Title: Escherichia coli efeU Putative inactive ferrous iron permease EfeU

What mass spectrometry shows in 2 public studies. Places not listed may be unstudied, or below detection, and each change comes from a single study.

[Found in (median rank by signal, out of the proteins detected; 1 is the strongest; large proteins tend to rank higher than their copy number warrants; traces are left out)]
cultured cells [#1600 of 2300 (1 study)]

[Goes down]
nitroxoline-resistant mutant M1 vs wild type [Escherichia coli ATCC 25922 grown to early stationary phase in Mueller-Hinton broth]: 1.8x (n=4)
nitroxoline-resistant mutant M7 vs wild type [Escherichia coli ATCC 25922 grown to early stationary phase in Mueller-Hinton broth]: 2.4x (n=4)
stationary phase (22 h) vs exponential phase (3 h) [Escherichia coli BLR(DE3) cells grown in Luria Bertani broth]: 10x (n=5)